Title: Mus musculus PH and SEC7 domain-containing protein 1 (Psd)

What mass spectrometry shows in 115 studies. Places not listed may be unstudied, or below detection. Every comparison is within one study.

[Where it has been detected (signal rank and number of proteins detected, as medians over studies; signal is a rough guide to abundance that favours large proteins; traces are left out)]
- primary neurons; #550 of 9200 (1 study)
- prefrontal cortex; #1400 of 5600 (4 studies, 1200 to 1800)
- frontal cortex; #1400 of 5400 (2 studies, 1200 to 1700)
- cerebral cortex; #1800 of 6300 (11 studies, middle half 1600 to 2600)
- dentate gyrus; #1600 of 3800 (2 studies, 1200 to 1900)
- hippocampus; #1800 of 4800 (31 studies, middle half 1500 to 2300)
- olfactory bulb; #2000 of 5200 (2 studies, 1900 to 2100)
- forebrain excitatory neurons; #1900 of 4700 (1 study)
- cultured hippocampal neurons; #1900 of 4400 (1 study)
- cortical neurons; #2200 of 5500 (6 studies, 1200 to 2600)
- striatum; #2400 of 6100 (6 studies, 1300 to 2700)
- brain; #2400 of 6000 (27 studies, middle half 1600 to 3000)
- cortex; #2200 of 4200 (1 study)
- MIN6 cells; #3100 of 8300 (1 study)
- cortical neurons (Mus musculus with West Nile virus); #2400 of 4800 (1 study)
- hippocampal neurons; #3100 of 7300 (2 studies, 2000 to 4300)
- cerebellum; #3200 of 6800 (2 studies, 3000 to 3300)
- retina; #3200 of 6700 (2 studies, 2700 to 3700)
- thalamus; #3900 of 8800 (1 study)
- hippocampal CA pyramidal cell layer; #2600 of 3800 (1 study)
- neural retina; #3600 of 6200 (2 studies)
- nucleus accumbens; #3400 of 5400 (1 study)
- kidney; #5100 of 11000 (1 study)
- hypothalamus; #4300 of 6600 (2 studies, 3800 to 4900)

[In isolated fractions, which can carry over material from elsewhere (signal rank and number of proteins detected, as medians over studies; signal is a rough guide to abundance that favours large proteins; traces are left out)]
- brain, extracellular vesicles; #430 of 3700 (1 study)
- hippocampus, synaptic membranes; #680 of 2900 (1 study)
- brain, membranes; #810 of 3900 (3 studies, 380 to 900)
- frontal cortex, synaptosomes; #780 of 3000 (1 study)
- cerebral cortex, synaptoneurosomes; #1400 of 8600 (1 study)
- prefrontal cortex, synaptic membranes; #850 of 3100 (1 study)
- hippocampus, synaptosomes; #1400 of 6400 (2 studies, 1200 to 1600)
- cerebral cortex, cytosol; #1700 of 8200 (1 study)
- hippocampus, cytosol; #1700 of 7800 (1 study)
- cerebral cortex, synaptosomes; #2000 of 8100 (1 study)

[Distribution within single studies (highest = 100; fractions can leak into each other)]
- hippocampus 100, cerebral cortex 79, cerebellum 18
- brain 100, liver 31, kidney 23
- brain 100, stomach 21, large intestine 14
- hippocampus 100, frontal cortex 76, olfactory bulb 54, septum 38, down to cerebellum 23

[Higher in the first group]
- CD3/CD28 stimulation for 48 h vs not stimulated, Foxk1 knockout [CD8+ T cells from wild-type mice]: 5.4-fold (n=4)

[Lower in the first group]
- 4 weeks vs 1 week of age [brain of C57BL/6J mice]: 1.6-fold (n=9)
- Pkp2 conditional knockout vs control [right ventricle of mice]: 1.6-fold (n=5)

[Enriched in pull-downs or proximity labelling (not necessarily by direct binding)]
- PKA phospho-substrate antibody pull-down vs IgG control [anti-PKA phospho-substrate (RRXS/T) pull-downs from wild-type mouse brain]: quantified only in PKA substrate IP (n=4)
- PSD95 intrabody-TurboID vs control TurboID, wild-type mice, 1 month [biotinylated proteins captured from hippocampal CA1 pyramidal neurons of mice]: 3.6-fold (n=4)
- PSD95 intrabody-TurboID vs control TurboID, AppNL-G-F mice, 1 month [biotinylated proteins captured from hippocampal CA1 pyramidal neurons of mice]: 3-fold (n=4)
- PSD95 intrabody-TurboID vs control TurboID, wild-type mice, 6 months [biotinylated proteins captured from hippocampal CA1 pyramidal neurons of mice]: 4.1-fold (n=4)
- PSD95 intrabody-TurboID vs control TurboID, AppNL-G-F mice, 6 months [biotinylated proteins captured from hippocampal CA1 pyramidal neurons of mice]: 3.2-fold (n=4); this study has 3 more such comparisons
- anti-α1 IP vs anti-Gria2/3 control IP [immunoprecipitates from mouse olfactory bulb extract]: 2-fold (n=4)
- PSD-targeted TurboID vs no TurboID [streptavidin pull-downs from somatosensory cortex of Tlx3-Cre mice (layer 5 IT neurons)]: 2.5-fold (n=2)
- PSD-targeted TurboID vs no TurboID [streptavidin pull-downs from somatosensory cortex of Sim1-Cre mice (layer 5 PT neurons)]: 2.2-fold (n=2)
- Anxa1-Cre APEX2 pull-down vs Cre-negative control, Lrrk2 G2019S vehicle [streptavidin pull-downs of APEX2-biotinylated proteins from the substantia nigra pars compacta of adult mice with Anxa1-Cre-targeted dopamine neurons]: 6.5-fold (n=3)

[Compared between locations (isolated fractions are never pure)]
- cerebellum vs hippocampus, males [Mus musculus synaptic membranes]: 12-fold lower (n=4)
- cerebellum vs frontal cortex [Mus musculus]: 3.3-fold lower (n=8)
- kidney vs brain [Mus musculus]: 4.4-fold lower (n=2)
- liver vs brain [Mus musculus]: 3.3-fold lower (n=2)

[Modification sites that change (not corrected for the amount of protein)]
- S1019 phosphorylation (Q5DTT2): high KCl (56 mM, 5 min) vs low KCl (5.6 mM, 5 min) [cultured hippocampal neurons from mouse embryos (DIV21)]: 2.8-fold lower (n=4)
- S283 phosphorylation (Q5DTT2): pilocarpine-induced status epilepticus vs mock treatment, both 4 h after, diazepam given to both [hippocampus of adult male C57BL/6N mice]: 3-fold higher (n=4)
- S720 phosphorylation (Q5DTT2): dexamethasone vs untreated, both insulin-stimulated [mouse 3T3-L1 adipocytes differentiated in culture]: 1.8-fold lower (n=4)
- S720 phosphorylation (Q5DTT2): TNF vs untreated, both insulin-stimulated [mouse 3T3-L1 adipocytes differentiated in culture]: 1.9-fold lower (n=4)
- S720 phosphorylation (Q5DTT2): dexamethasone vs untreated, both unstimulated [mouse 3T3-L1 adipocytes differentiated in culture]: 2.4-fold lower (n=4)
- S720 phosphorylation (Q5DTT2): TNF vs untreated, both unstimulated [mouse 3T3-L1 adipocytes differentiated in culture]: 2.1-fold lower (n=4)
- S720 phosphorylation (Q5DTT2): JAK2 V617F vs wild-type JAK2, both untreated [mouse Ba/F3 pro-B cells expressing JAK2]: 2.3-fold lower (n=4)
- S720 phosphorylation (Q5DTT2): high KCl (56 mM, 5 min) vs low KCl (5.6 mM, 5 min) [cultured hippocampal neurons from mouse embryos (DIV21)]: 2-fold lower (n=4)
- S722 phosphorylation (Q5DTT2): high KCl (56 mM, 5 min) vs low KCl (5.6 mM, 5 min) [cultured hippocampal neurons from mouse embryos (DIV21)]: 1.7-fold lower (n=4)
- S744 phosphorylation (Q5DTT2): pilocarpine-induced status epilepticus vs mock treatment, both 4 h after, diazepam given to both [hippocampus of adult male C57BL/6N mice]: 1.5-fold higher (n=4)
- S744 phosphorylation (Q5DTT2): pilocarpine-induced status epilepticus vs mock treatment, both 24 h after, diazepam given to both [hippocampus of adult male C57BL/6N mice]: 3-fold higher (n=4)
- S899 phosphorylation (Q5DTT2): pilocarpine-induced status epilepticus vs mock treatment, both 4 h after, diazepam given to both [hippocampus of adult male C57BL/6N mice]: 1.9-fold higher (n=4)
- S899 phosphorylation (Q5DTT2): pilocarpine-induced status epilepticus vs mock treatment, both 24 h after, diazepam given to both [hippocampus of adult male C57BL/6N mice]: 1.7-fold higher (n=4)
- T285 phosphorylation (Q5DTT2): high KCl (56 mM, 5 min) vs low KCl (5.6 mM, 5 min) [cultured hippocampal neurons from mouse embryos (DIV21)]: 2.3-fold lower (n=4)
- T68 phosphorylation (Q5DTT2): high KCl (56 mM, 5 min) vs low KCl (5.6 mM, 5 min) [cultured hippocampal neurons from mouse embryos (DIV21)]: 1.6-fold lower (n=4)